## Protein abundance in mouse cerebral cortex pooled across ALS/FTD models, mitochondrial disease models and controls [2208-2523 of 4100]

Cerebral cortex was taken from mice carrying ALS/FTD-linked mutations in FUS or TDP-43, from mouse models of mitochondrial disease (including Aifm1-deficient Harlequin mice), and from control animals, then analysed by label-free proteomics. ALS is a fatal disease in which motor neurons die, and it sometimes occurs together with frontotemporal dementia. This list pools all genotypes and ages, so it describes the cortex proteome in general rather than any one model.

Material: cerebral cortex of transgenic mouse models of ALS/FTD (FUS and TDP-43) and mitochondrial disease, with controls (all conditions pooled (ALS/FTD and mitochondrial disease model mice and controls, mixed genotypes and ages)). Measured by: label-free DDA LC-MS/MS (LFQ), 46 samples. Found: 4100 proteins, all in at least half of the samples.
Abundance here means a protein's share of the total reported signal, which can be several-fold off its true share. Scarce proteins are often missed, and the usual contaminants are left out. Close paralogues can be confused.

2208. Cacna2d2 (Voltage-dependent calcium channel subunit alpha-2/delta-2) | 20 ppm
2209. Lamp5 (Lysosome-associated membrane glycoprotein 5) | 19 ppm, seen in 39 of 46
2210. Bub3 (Mitotic checkpoint protein BUB3) | 19 ppm, seen in 45 of 46
2211. Dnajb4 (DnaJ homolog subfamily B member 4) | 19 ppm, seen in 43 of 46
2212. Snrpe (Small nuclear ribonucleoprotein E) | 19 ppm, seen in 44 of 46
2213. Rab8b (Ras-related protein Rab-8B) | 19 ppm, seen in 42 of 46
2214. Ehd4 (EH domain-containing protein 4) | 19 ppm, seen in 45 of 46
2215. Dnajb2 (DnaJ homolog subfamily B member 2) | 19 ppm
2216. Dhodh (Dihydroorotate dehydrogenase (quinone), mitochondrial) | 19 ppm, seen in 43 of 46
2217. Kcnc1 (Voltage-gated potassium channel KCNC1) | 19 ppm, seen in 42 of 46
2218. Slc7a8 (Large neutral amino acids transporter small subunit 2) | 19 ppm, seen in 37 of 46
2219. Tnik (Traf2 and NCK-interacting protein kinase) | 19 ppm, seen in 43 of 46
2220. Sbds (Ribosome maturation protein SBDS) | 19 ppm, seen in 45 of 46
2221. Tjp2 (Tight junction protein 2) | 19 ppm, seen in 45 of 46
2222. Scn4b (Sodium channel regulatory subunit beta-4) | 19 ppm, seen in 45 of 46
2223. Snrpc (U1 small nuclear ribonucleoprotein C) | 19 ppm, seen in 42 of 46
2224. Frrs1l (DOMON domain-containing protein FRRS1L) | 19 ppm, seen in 41 of 46
2225. Ppp1r2 (Protein phosphatase inhibitor 2) | 19 ppm, seen in 40 of 46
2226. Pmpca (Mitochondrial-processing peptidase subunit alpha) | 19 ppm
2227. Chmp6 (Charged multivesicular body protein 6) | 19 ppm, seen in 44 of 46
2228. Exoc7 (Exocyst complex component 7) | 19 ppm, seen in 44 of 46
2229. Abcf2 (ATP-binding cassette sub-family F member 2) | 19 ppm, seen in 44 of 46
2230. Kif3a (Kinesin-like protein KIF3A) | 19 ppm, seen in 43 of 46
2231. Exoc1 (Exocyst complex component 1) | 19 ppm, seen in 44 of 46
2232. Nt5c3a (Cytosolic 5'-nucleotidase 3A) | 19 ppm, seen in 43 of 46
2233. Emc8 (ER membrane protein complex subunit 8) | 19 ppm, seen in 43 of 46
2234. Tiprl (TIP41-like protein) | 19 ppm, seen in 43 of 46
2235. Map1s (Microtubule-associated protein 1S) | 19 ppm, seen in 43 of 46
2236. Agpat4 (1-acyl-sn-glycerol-3-phosphate acyltransferase delta) | 19 ppm
2237. Nop56 (Nucleolar protein 56) | 19 ppm, seen in 44 of 46
2238. Sdcbp (Syntenin-1) | 19 ppm, seen in 42 of 46
2239. Jam3 (Junctional adhesion molecule C) | 19 ppm, seen in 44 of 46
2240. Cnpy2 (Protein canopy homolog 2) | 19 ppm, seen in 44 of 46
2241. Nnt (NAD(P) transhydrogenase, mitochondrial) | 19 ppm, seen in 27 of 46
2242. Chchd2 (Coiled-coil-helix-coiled-coil-helix domain-containing protein 2) | 19 ppm, seen in 43 of 46
2243. Usp47 (Ubiquitin carboxyl-terminal hydrolase 47) | 19 ppm, seen in 40 of 46
2244. Cd99l2 (CD99 antigen-like protein 2) | 19 ppm, seen in 42 of 46
2245. Ca4 (Carbonic anhydrase 4) | 19 ppm, seen in 39 of 46
2246. Glra1 (Glycine receptor subunit alpha-1) | 19 ppm, seen in 40 of 46
2247. Grin2a (Glutamate receptor ionotropic, NMDA 2A) | 19 ppm, seen in 36 of 46
2248. S100a1 (Protein S100-A1) | 19 ppm, seen in 42 of 46
2249. Fam169a (Soluble lamin-associated protein of 75 kDa) | 19 ppm, seen in 44 of 46
2250. Abhd10 (Palmitoyl-protein thioesterase ABHD10, mitochondrial) | 19 ppm, seen in 44 of 46
2251. Ica1 (Islet cell autoantigen 1) | 19 ppm, seen in 43 of 46
2252. Nop58 (Nucleolar protein 58) | 19 ppm, seen in 44 of 46
2253. Cntfr (Ciliary neurotrophic factor receptor subunit alpha) | 19 ppm, seen in 41 of 46
2254. Tnpo3 (Transportin-3) | 19 ppm, seen in 43 of 46
2255. Puf60 (Poly(U)-binding-splicing factor PUF60) | 19 ppm, seen in 44 of 46
2256. Tcea1 (Transcription elongation factor A protein 1) | 19 ppm
2257. Lum (Lumican) | 19 ppm, seen in 26 of 46
2258. Gmppb (Mannose-1-phosphate guanylyltransferase catalytic subunit beta) | 18 ppm, seen in 44 of 46
2259. Gabrg2 (Gamma-aminobutyric acid receptor subunit gamma-2) | 18 ppm, seen in 44 of 46
2260. Wipi2 (WD repeat domain phosphoinositide-interacting protein 2) | 18 ppm, seen in 43 of 46
2261. Ppp1r1a (Protein phosphatase 1 regulatory subunit 1A) | 18 ppm, seen in 37 of 46
2262. Mboat7 (Membrane-bound acylglycerophosphatidylinositol O-acyltransferase MBOAT7) | 18 ppm, seen in 38 of 46
2263. Fxr1 (RNA-binding protein FXR1) | 18 ppm, seen in 45 of 46
2264. Arfgef3 (Brefeldin A-inhibited guanine nucleotide-exchange protein 3) | 18 ppm, seen in 44 of 46
2265. Arsb (Arylsulfatase B) | 18 ppm, seen in 42 of 46
2266. Acad8 (Isobutyryl-CoA dehydrogenase, mitochondrial) | 18 ppm, seen in 45 of 46
2267. Macrod1 (ADP-ribose glycohydrolase MACROD1) | 18 ppm, seen in 45 of 46
2268. Gpc1 (Glypican-1) | 18 ppm, seen in 42 of 46
2269. Acss1 (Acetyl-coenzyme A synthetase 2-like, mitochondrial) | 18 ppm, seen in 44 of 46
2270. Anp32e (Acidic leucine-rich nuclear phosphoprotein 32 family member E) | 18 ppm, seen in 35 of 46
2271. Plcb4 (Phosphoinositide phospholipase C) | 18 ppm, seen in 44 of 46
2272. Armc1 (Armadillo repeat-containing protein 1) | 18 ppm, seen in 43 of 46
2273. Rcc2 (Protein RCC2) | 18 ppm, seen in 40 of 46
2274. Isoc2a (Isochorismatase domain-containing protein 2A) | 18 ppm, seen in 45 of 46
2275. Ppp2r5c (Serine/threonine-protein phosphatase 2A 56 kDa regulatory subunit gamma isoform) | 18 ppm, seen in 43 of 46
2276. Txndc5 (Thioredoxin domain-containing protein 5) | 18 ppm, seen in 43 of 46
2277. Cp (Ceruloplasmin) | 18 ppm, seen in 43 of 46
2278. Atl2 (Atlastin-2) | 18 ppm, seen in 36 of 46
2279. Pick1 (Galectin) | 18 ppm, seen in 41 of 46
2280. Rab39b (Ras-related protein Rab-39B) | 18 ppm, seen in 45 of 46
2281. Dctn5 (Dynactin subunit 5) | 18 ppm
2282. Isca1 (Iron-sulfur cluster assembly 1 homolog, mitochondrial) | 18 ppm, seen in 43 of 46
2283. Pde4d (3',5'-cyclic-AMP phosphodiesterase 4D) | 18 ppm
2284. Dazap1 (DAZ-associated protein 1) | 18 ppm, seen in 42 of 46
2285. Gde1 (Glycerophosphodiester phosphodiesterase 1) | 18 ppm, seen in 44 of 46
2286. Gapvd1 (GTPase-activating protein and VPS9 domain-containing protein 1) | 18 ppm, seen in 44 of 46
2287. Ube2z (Ubiquitin-conjugating enzyme E2 Z) | 18 ppm, seen in 44 of 46
2288. Hnmt (Histamine N-methyltransferase) | 18 ppm, seen in 40 of 46
2289. Ppp2r5b (Serine/threonine-protein phosphatase 2A 56 kDa regulatory subunit beta isoform) | 18 ppm, seen in 41 of 46
2290. Ddx19a (ATP-dependent RNA helicase DDX19A) | 18 ppm, seen in 44 of 46
2291. Dmac2l (ATP synthase subunit s, mitochondrial) | 18 ppm
2292. Rttn (Rotatin) | 18 ppm, seen in 39 of 46
2293. Tomm6 (Mitochondrial import receptor subunit TOM6 homolog) | 18 ppm, seen in 39 of 46
2294. Ca14 (Carbonic anhydrase 14) | 18 ppm, seen in 40 of 46
2295. Tmsb4x (Thymosin beta-4) | 18 ppm, seen in 42 of 46
2296. Ermp1 (Endoplasmic reticulum metallopeptidase 1) | 18 ppm, seen in 45 of 46
2297. Rnf214 (RING finger protein 214) | 18 ppm, seen in 43 of 46
2298. Usp46 (Ubiquitin carboxyl-terminal hydrolase 46) | 18 ppm, seen in 42 of 46
2299. Scrn3 (Secernin-3) | 18 ppm, seen in 42 of 46
2300. Prpsap1 (Phosphoribosyl pyrophosphate synthase-associated protein 1) | 18 ppm, seen in 45 of 46
2301. Fga (Fibrinogen alpha chain) | 18 ppm, seen in 44 of 46
2302. Dcun1d2 (DCN1-like protein 2) | 18 ppm, seen in 37 of 46
2303. Nudcd3 (NudC domain-containing protein 3) | 18 ppm, seen in 44 of 46
2304. Arpp19 (cAMP-regulated phosphoprotein 19) | 18 ppm, seen in 43 of 46
2305. Pfas (Phosphoribosylformylglycinamidine synthase) | 17 ppm, seen in 44 of 46
2306. Tm9sf2 (Transmembrane 9 superfamily member 2) | 17 ppm, seen in 40 of 46
2307. Stt3a (Dolichyl-diphosphooligosaccharide--protein glycosyltransferase subunit STT3A) | 17 ppm, seen in 44 of 46
2308. Fbxo22 (F-box only protein 22) | 17 ppm, seen in 44 of 46
2309. Pde6d (Retinal rod rhodopsin-sensitive cGMP 3',5'-cyclic phosphodiesterase subunit delta) | 17 ppm, seen in 42 of 46
2310. Magi2 (Membrane-associated guanylate kinase, WW and PDZ domain-containing protein 2) | 17 ppm, seen in 40 of 46
2311. Adissp (Adipose-secreted signaling protein) | 17 ppm, seen in 38 of 46
2312. Golgb1 (Golgin B1) | 17 ppm, seen in 32 of 46
2313. Adrm1 (Proteasomal ubiquitin receptor ADRM1) | 17 ppm, seen in 45 of 46
2314. C1qc (Complement C1q subcomponent subunit C) | 17 ppm, seen in 39 of 46
2315. Ajm1 (Apical junction component 1 homolog) | 17 ppm, seen in 39 of 46
2316. Gpr37 (Prosaposin receptor GPR37) | 17 ppm, seen in 41 of 46
2317. Rptor (Regulatory-associated protein of mTOR) | 17 ppm, seen in 42 of 46
2318. Vps16 (Vacuolar protein sorting-associated protein 16 homolog) | 17 ppm, seen in 45 of 46
2319. Hsd17b8 ((3R)-3-hydroxyacyl-CoA dehydrogenase) | 17 ppm, seen in 44 of 46
2320. Sorbs1 (Sorbin and SH3 domain-containing protein 1) | 17 ppm, seen in 44 of 46
2321. Rraga (Ras-related GTP-binding protein A) | 17 ppm, seen in 42 of 46
2322. Emc2 (ER membrane protein complex subunit 2) | 17 ppm
2323. Npc2 (NPC intracellular cholesterol transporter 2) | 17 ppm, seen in 39 of 46
2324. Impdh2 (Inosine-5'-monophosphate dehydrogenase 2) | 17 ppm, seen in 45 of 46
2325. Avl9 (Late secretory pathway protein AVL9 homolog) | 17 ppm, seen in 43 of 46
2326. Itga6 (Integrin alpha-6) | 17 ppm, seen in 43 of 46
2327. Ciapin1 (Anamorsin) | 17 ppm, seen in 43 of 46
2328. Sf3a3 (Splicing factor 3A subunit 3) | 17 ppm, seen in 42 of 46
2329. Aimp2 (Aminoacyl tRNA synthase complex-interacting multifunctional protein 2) | 17 ppm, seen in 44 of 46
2330. Gprc5b (G-protein coupled receptor family C group 5 member B) | 17 ppm, seen in 42 of 46
2331. Zfr (Zinc finger RNA-binding protein) | 17 ppm, seen in 43 of 46
2332. Btbd8 (BTB/POZ domain-containing protein 8) | 17 ppm, seen in 34 of 46
2333. Atp1a4 (Sodium/potassium-transporting ATPase subunit alpha-4) | 17 ppm, seen in 27 of 46
2334. Capn5 (Calpain-5) | 17 ppm, seen in 45 of 46
2335. Clic1 (Chloride intracellular channel protein 1) | 17 ppm
2336. Coasy (Bifunctional coenzyme A synthase) | 17 ppm, seen in 45 of 46
2337. Hnrnpul1 (Heterogeneous nuclear ribonucleoprotein U-like protein 1) | 17 ppm, seen in 42 of 46
2338. Emd (Emerin) | 17 ppm, seen in 42 of 46
2339. Adgrb1 (Adhesion G protein-coupled receptor B1) | 17 ppm, seen in 38 of 46
2340. Lamtor1 (Ragulator complex protein LAMTOR1) | 17 ppm, seen in 35 of 46
2341. Denr (Density-regulated protein) | 17 ppm, seen in 44 of 46
2342. Map7d1 (MAP7 domain-containing protein 1) | 17 ppm
2343. Slc27a1 (Long-chain fatty acid transport protein 1) | 17 ppm, seen in 41 of 46
2344. Pitpnc1 (Cytoplasmic phosphatidylinositol transfer protein 1) | 17 ppm, seen in 40 of 46
2345. Pnpo (Pyridoxine-5'-phosphate oxidase) | 17 ppm, seen in 43 of 46
2346. Dagla (Diacylglycerol lipase-alpha) | 17 ppm, seen in 39 of 46
2347. Mtx3 (Metaxin) | 16 ppm, seen in 43 of 46
2348. Vps13a (Intermembrane lipid transfer protein VPS13A) | 16 ppm, seen in 41 of 46
2349. Rabggtb (Geranylgeranyl transferase type-2 subunit beta) | 16 ppm, seen in 44 of 46
2350. Ap3s1 (AP-3 complex subunit sigma-1) | 16 ppm
2351. Sf3b2 (Splicing factor 3B subunit 2) | 16 ppm, seen in 44 of 46
2352. Plcxd3 (PI-PLC X domain-containing protein 3) | 16 ppm, seen in 38 of 46
2353. Rbx1 (E3 ubiquitin-protein ligase RBX1) | 16 ppm, seen in 43 of 46
2354. Dnaja4 (DnaJ homolog subfamily A member 4) | 16 ppm, seen in 43 of 46
2355. Arfip2 (Arfaptin-2) | 16 ppm, seen in 45 of 46
2356. Ado (2-aminoethanethiol dioxygenase) | 16 ppm, seen in 45 of 46
2357. Mon2 (Protein MON2 homolog) | 16 ppm, seen in 45 of 46
2358. Atg3 (Ubiquitin-like-conjugating enzyme ATG3) | 16 ppm, seen in 42 of 46
2359. Kifbp (KIF-binding protein) | 16 ppm, seen in 39 of 46
2360. Nectin1 (Nectin-1) | 16 ppm, seen in 40 of 46
2361. Il1r1 (Interleukin-1 receptor type 1) | 16 ppm, seen in 29 of 46
2362. Pcyox1l (Prenylcysteine oxidase 1-like) | 16 ppm, seen in 43 of 46
2363. Rasa3 (Ras GTPase-activating protein 3) | 16 ppm
2364. Dnah9 (Dynein, axonemal, heavy chain 9) | 16 ppm, seen in 37 of 46
2365. Sh3gl3 (Endophilin-A3) | 16 ppm, seen in 40 of 46
2366. Tpr (Nucleoprotein TPR) | 16 ppm, seen in 45 of 46
2367. Dusp15 (Dual specificity protein phosphatase 15) | 16 ppm, seen in 41 of 46
2368. Esyt1 (Extended synaptotagmin-1) | 16 ppm, seen in 45 of 46
2369. Elavl2 (ELAV-like protein 2) | 16 ppm, seen in 42 of 46
2370. Chtop (Chromatin target of PRMT1 protein) | 16 ppm, seen in 44 of 46
2371. Dcun1d1 (DCN1-like protein 1) | 16 ppm, seen in 44 of 46
2372. Taok1 (Serine/threonine-protein kinase TAO1) | 16 ppm, seen in 42 of 46
2373. Fbh1 (F-box DNA helicase 1) | 16 ppm, seen in 38 of 46
2374. Fmnl2 (Formin-like protein 2) | 16 ppm, seen in 45 of 46
2375. Pgam2 (Phosphoglycerate mutase 2) | 16 ppm, seen in 45 of 46
2376. Cnbp (CCHC-type zinc finger nucleic acid binding protein) | 16 ppm, seen in 41 of 46
2377. Dgkz (Diacylglycerol kinase zeta) | 16 ppm, seen in 34 of 46
2378. Nwd2 (NACHT and WD repeat domain-containing protein 2) | 16 ppm, seen in 31 of 46
2379. Csnk1g3 (Casein kinase I isoform gamma-3) | 16 ppm, seen in 38 of 46
2380. Prps1l1 (ribose-phosphate diphosphokinase) | 16 ppm, seen in 38 of 46
2381. Fam131b (Protein FAM131B) | 16 ppm, seen in 41 of 46
2382. Lztfl1 (Leucine zipper transcription factor-like protein 1) | 16 ppm, seen in 45 of 46
2383. Ptp4a2 (Protein tyrosine phosphatase type IVA 2) | 16 ppm, seen in 40 of 46
2384. Tbcd (Tubulin-specific chaperone D) | 16 ppm, seen in 45 of 46
2385. Higd1a (HIG1 domain family member 1A, mitochondrial) | 16 ppm, seen in 39 of 46
2386. Rer1 (Protein RER1) | 16 ppm, seen in 43 of 46
2387. Pik3r4 (Phosphoinositide 3-kinase regulatory subunit 4) | 16 ppm, seen in 45 of 46
2388. Ssbp1 (Single-stranded DNA-binding protein, mitochondrial) | 16 ppm, seen in 43 of 46
2389. U2surp (U2 snRNP-associated SURP motif-containing protein) | 16 ppm, seen in 38 of 46
2390. Capg (Macrophage-capping protein) | 16 ppm, seen in 41 of 46
2391. Pdpk1 (3-phosphoinositide-dependent protein kinase 1) | 16 ppm, seen in 43 of 46
2392. Magoh/Magohb (Protein mago nashi homolog) | 16 ppm, seen in 44 of 46
2393. Acbd6 (Acyl-CoA-binding domain-containing protein 6) | 16 ppm, seen in 45 of 46
2394. Bola2 (BolA-like protein 2) | 16 ppm, seen in 43 of 46
2395. Ech1 (Delta(3,5)-Delta(2,4)-dienoyl-CoA isomerase, mitochondrial) | 16 ppm, seen in 45 of 46
2396. Smpd3 (Sphingomyelin phosphodiesterase 3) | 16 ppm, seen in 37 of 46
2397. C1qb (Complement C1q subcomponent subunit B) | 16 ppm, seen in 42 of 46
2398. Ap1s2 (AP-1 complex subunit sigma-2) | 16 ppm, seen in 43 of 46
2399. Snrpa (U1 small nuclear ribonucleoprotein A) | 16 ppm, seen in 43 of 46
2400. Micu1 (Calcium uptake protein 1, mitochondrial) | 16 ppm, seen in 40 of 46
2401. Cdc42ep4 (Cdc42 effector protein 4) | 16 ppm, seen in 43 of 46
2402. Daam2 (Disheveled-associated activator of morphogenesis 2) | 16 ppm, seen in 44 of 46
2403. Mtfp1 (Mitochondrial fission process protein 1) | 16 ppm, seen in 42 of 46
2404. Comt (Catechol O-methyltransferase) | 15 ppm, seen in 37 of 46
2405. Agpat1 (1-acyl-sn-glycerol-3-phosphate acyltransferase alpha) | 15 ppm, seen in 42 of 46
2406. Adam10 (Disintegrin and metalloproteinase domain-containing protein 10) | 15 ppm, seen in 44 of 46
2407. Svip (Small VCP/p97-interacting protein) | 15 ppm, seen in 43 of 46
2408. Ppm1f (Protein phosphatase 1F) | 15 ppm, seen in 40 of 46
2409. Smarcc2 (SWI/SNF complex subunit SMARCC2) | 15 ppm, seen in 43 of 46
2410. Fahd1 (Oxaloacetate tautomerase FAHD1, mitochondrial) | 15 ppm, seen in 37 of 46
2411. Bcas3 (BCAS3 microtubule associated cell migration factor) | 15 ppm, seen in 44 of 46
2412. Gpt2 (Alanine aminotransferase 2) | 15 ppm, seen in 37 of 46
2413. Setd3 (Actin-histidine N-methyltransferase) | 15 ppm, seen in 44 of 46
2414. Cacnb3 (Voltage-dependent L-type calcium channel subunit beta-3) | 15 ppm, seen in 37 of 46
2415. Dgke (Diacylglycerol kinase epsilon) | 15 ppm, seen in 39 of 46
2416. Tgm2 (Protein-glutamine gamma-glutamyltransferase 2) | 15 ppm, seen in 44 of 46
2417. Traf3 (TNF receptor-associated factor 3) | 15 ppm, seen in 39 of 46
2418. L2hgdh (L-2-hydroxyglutarate dehydrogenase, mitochondrial) | 15 ppm, seen in 45 of 46
2419. Nrdc (Nardilysin) | 15 ppm, seen in 43 of 46
2420. Rftn2 (Raftlin-2) | 15 ppm, seen in 44 of 46
2421. Msra (Mitochondrial peptide methionine sulfoxide reductase) | 15 ppm, seen in 43 of 46
2422. Gss (Glutathione synthetase) | 15 ppm, seen in 45 of 46
2423. Tnks1bp1 (182 kDa tankyrase-1-binding protein) | 15 ppm, seen in 45 of 46
2424. Jpt1 (Jupiter microtubule associated homolog 1) | 15 ppm, seen in 39 of 46
2425. Lyrm4 (LYR motif-containing protein 4) | 15 ppm, seen in 41 of 46
2426. Trappc5 (Trafficking protein particle complex subunit 5) | 15 ppm, seen in 44 of 46
2427. Mlc1 (Membrane protein MLC1) | 15 ppm, seen in 43 of 46
2428. Fnbp1 (Formin-binding protein 1) | 15 ppm, seen in 43 of 46
2429. Cisd3 (CDGSH iron-sulfur domain-containing protein 3, mitochondrial) | 15 ppm, seen in 45 of 46
2430. Slc25a27 (Mitochondrial uncoupling protein 4) | 15 ppm, seen in 38 of 46
2431. Cacna1a (Voltage-dependent P/Q-type calcium channel subunit alpha-1A) | 15 ppm, seen in 34 of 46
2432. Wdr77 (Methylosome protein WDR77) | 15 ppm, seen in 44 of 46
2433. Rbm3 (RNA-binding protein 3) | 15 ppm, seen in 42 of 46
2434. Marchf5 (E3 ubiquitin-protein ligase MARCHF5) | 15 ppm, seen in 39 of 46
2435. U2af1/U2af1l4 (Splicing factor U2AF 35 kDa subunit) | 15 ppm, seen in 44 of 46
2436. Celf1 (CUGBP Elav-like family member 1) | 15 ppm, seen in 43 of 46
2437. Elfn2 (Protein phosphatase 1 regulatory subunit 29) | 15 ppm, seen in 41 of 46
2438. Mical3 ([F-actin]-monooxygenase MICAL3) | 15 ppm, seen in 44 of 46
2439. Stx6 (Syntaxin-6) | 15 ppm, seen in 38 of 46
2440. Ublcp1 (Ubiquitin-like domain-containing CTD phosphatase 1) | 15 ppm, seen in 45 of 46
2441. Ptpre (Receptor-type tyrosine-protein phosphatase epsilon) | 15 ppm, seen in 39 of 46
2442. Rrbp1 (Ribosome-binding protein 1) | 15 ppm, seen in 44 of 46
2443. Cox7b (Cytochrome c oxidase subunit 7B, mitochondrial) | 15 ppm, seen in 43 of 46
2444. Timm22 (Mitochondrial import inner membrane translocase subunit Tim22) | 15 ppm, seen in 42 of 46
2445. Chmp5 (Charged multivesicular body protein 5) | 15 ppm, seen in 42 of 46
2446. Crtc1 (CREB-regulated transcription coactivator 1) | 15 ppm, seen in 37 of 46
2447. Kng1 (Kininogen-1) | 15 ppm, seen in 43 of 46
2448. Mcm5 (DNA replication licensing factor MCM5) | 15 ppm, seen in 24 of 46
2449. Prmt8 (Protein arginine N-methyltransferase 8) | 15 ppm, seen in 39 of 46
2450. Ubfd1 (Ubiquitin domain-containing protein UBFD1) | 15 ppm, seen in 44 of 46
2451. Cygb (Cytoglobin) | 15 ppm, seen in 42 of 46
2452. Timm29 (Mitochondrial import inner membrane translocase subunit Tim29) | 15 ppm, seen in 42 of 46
2453. Hnrnph3 (Heterogeneous nuclear ribonucleoprotein H3) | 15 ppm, seen in 43 of 46
2454. Elp1 (Elongator complex protein 1) | 14 ppm, seen in 45 of 46
2455. Coa3 (Cytochrome c oxidase assembly factor 3 homolog, mitochondrial) | 14 ppm, seen in 41 of 46
2456. H1-1 (Histone H1.1) | 14 ppm, seen in 43 of 46
2457. Crot (Peroxisomal carnitine O-octanoyltransferase) | 14 ppm, seen in 40 of 46
2458. Zmpste24 (CAAX prenyl protease 1 homolog) | 14 ppm, seen in 45 of 46
2459. Tnnt3 (Troponin T, fast skeletal muscle) | 14 ppm, seen in 24 of 46
2460. Gcdh (Glutaryl-CoA dehydrogenase, mitochondrial) | 14 ppm, seen in 40 of 46
2461. Tigar (Fructose-2,6-bisphosphatase TIGAR) | 14 ppm, seen in 39 of 46
2462. Plbd2 (Putative phospholipase B-like 2) | 14 ppm, seen in 39 of 46
2463. Adprs (ADP-ribosylhydrolase ARH3) | 14 ppm, seen in 42 of 46
2464. Gng5 (Guanine nucleotide-binding protein G(I)/G(S)/G(O) subunit gamma-5) | 14 ppm, seen in 44 of 46
2465. Scn1a (Sodium channel protein type 1 subunit alpha) | 14 ppm, seen in 42 of 46
2466. Mtrex (Exosome RNA helicase MTR4) | 14 ppm, seen in 37 of 46
2467. Atp9a (Probable phospholipid-transporting ATPase IIA) | 14 ppm, seen in 44 of 46
2468. Lamb1 (Laminin subunit beta-1) | 14 ppm, seen in 39 of 46
2469. Sgsm1 (Small G protein signaling modulator 1) | 14 ppm, seen in 42 of 46
2470. Fbl (rRNA 2'-O-methyltransferase fibrillarin) | 14 ppm, seen in 45 of 46
2471. Osbpl10 (Oxysterol-binding protein-related protein 10) | 14 ppm, seen in 36 of 46
2472. Smchd1 (Structural maintenance of chromosomes flexible hinge domain-containing protein 1) | 14 ppm, seen in 33 of 46
2473. Rps15 (Small ribosomal subunit protein uS19) | 14 ppm, seen in 42 of 46
2474. Mtmr9 (Myotubularin-related protein 9) | 14 ppm, seen in 42 of 46
2475. Trappc1 (Trafficking protein particle complex subunit 1) | 14 ppm, seen in 42 of 46
2476. Mapk9 (Mitogen-activated protein kinase 9) | 14 ppm, seen in 41 of 46
2477. Gga3 (ADP-ribosylation factor-binding protein GGA3) | 14 ppm, seen in 45 of 46
2478. Aarsd1 (Alanyl-tRNA editing protein Aarsd1) | 14 ppm, seen in 41 of 46
2479. Ralgapa1 (Ral GTPase-activating protein subunit alpha-1) | 14 ppm, seen in 43 of 46
2480. Ctsa (Lysosomal protective protein) | 14 ppm, seen in 44 of 46
2481. Cmbl (Carboxymethylenebutenolidase homolog) | 14 ppm, seen in 45 of 46
2482. Cnr1 (Cannabinoid receptor 1) | 14 ppm, seen in 39 of 46
2483. Synj2bp (Synaptojanin-2-binding protein) | 14 ppm, seen in 41 of 46
2484. Acox1 (Peroxisomal acyl-coenzyme A oxidase 1) | 14 ppm, seen in 44 of 46
2485. Pgm3 (Phosphoacetylglucosamine mutase) | 14 ppm, seen in 45 of 46
2486. Top1 (DNA topoisomerase 1) | 14 ppm, seen in 43 of 46
2487. Dap3 (Small ribosomal subunit protein mS29) | 14 ppm, seen in 41 of 46
2488. Cyld (Ubiquitin carboxyl-terminal hydrolase CYLD) | 14 ppm, seen in 39 of 46
2489. Carmil2 (Capping protein, Arp2/3 and myosin-I linker protein 2) | 14 ppm, seen in 43 of 46
2490. Ptpn9 (Tyrosine-protein phosphatase non-receptor type 9) | 14 ppm, seen in 43 of 46
2491. Rnps1 (RNA-binding protein with serine-rich domain 1) | 14 ppm, seen in 45 of 46
2492. Sec61a1 (Protein transport protein Sec61 subunit alpha isoform 1) | 14 ppm, seen in 44 of 46
2493. Tpp1 (Tripeptidyl-peptidase 1) | 14 ppm, seen in 39 of 46
2494. Map2k2 (Dual specificity mitogen-activated protein kinase kinase 2) | 14 ppm, seen in 43 of 46
2495. Pfdn4 (Prefoldin subunit 4) | 14 ppm, seen in 44 of 46
2496. Atxn2l (Ataxin-2-like protein) | 14 ppm, seen in 44 of 46
2497. Ndufaf5 (Arginine-hydroxylase NDUFAF5, mitochondrial) | 14 ppm, seen in 34 of 46
2498. Grcc10 (Protein C10) | 14 ppm, seen in 42 of 46
2499. Dhcr7 (7-dehydrocholesterol reductase) | 14 ppm, seen in 43 of 46
2500. Fkbp1b (Peptidyl-prolyl cis-trans isomerase FKBP1B) | 14 ppm, seen in 40 of 46
2501. Fmn2 (Formin-2) | 14 ppm, seen in 42 of 46
2502. Pls1 (Plastin-1) | 14 ppm, seen in 39 of 46
2503. Akap7 (A-kinase anchor protein 7 isoform alpha) | 14 ppm, seen in 41 of 46
2504. Cpt2 (Carnitine O-palmitoyltransferase 2, mitochondrial) | 14 ppm, seen in 45 of 46
2505. Rpl29 (Large ribosomal subunit protein eL29) | 14 ppm, seen in 44 of 46
2506. Eif1ax (Eukaryotic translation initiation factor 1A, X-chromosomal) | 14 ppm, seen in 42 of 46
2507. Gfus (GDP-L-fucose synthase) | 14 ppm, seen in 43 of 46
2508. Tomm40l (Mitochondrial import receptor subunit TOM40B) | 14 ppm, seen in 40 of 46
2509. Luc7l2 (Putative RNA-binding protein Luc7-like 2) | 14 ppm, seen in 45 of 46
2510. Limch1 (LIM and calponin homology domains-containing protein 1) | 14 ppm, seen in 45 of 46
2511. Ddc (Aromatic-L-amino-acid decarboxylase) | 14 ppm, seen in 43 of 46
2512. Mrrf (Ribosome-recycling factor, mitochondrial) | 14 ppm, seen in 42 of 46
2513. Sar1b (Small COPII coat GTPase SAR1B) | 13 ppm, seen in 42 of 46
2514. Surf4 (Surfeit locus protein 4) | 13 ppm, seen in 37 of 46
2515. Gipc1 (PDZ domain-containing protein GIPC1) | 13 ppm, seen in 45 of 46
2516. Brox (BRO1 domain-containing protein BROX) | 13 ppm, seen in 44 of 46
2517. Stxbp3 (Syntaxin-binding protein 3) | 13 ppm, seen in 44 of 46
2518. Slk (STE20-like serine/threonine-protein kinase) | 13 ppm, seen in 44 of 46
2519. Clcn3 (H(+)/Cl(-) exchange transporter 3) | 13 ppm, seen in 43 of 46
2520. Rbfox1/Rbfox2 (RNA binding protein fox-1 homolog 1) | 13 ppm, seen in 40 of 46
2521. Tmem256 (Transmembrane protein 256) | 13 ppm, seen in 41 of 46
2522. Enah (Protein enabled homolog) | 13 ppm, seen in 44 of 46
2523. Pcbp3 (Poly(rC)-binding protein 3) | 13 ppm, seen in 38 of 46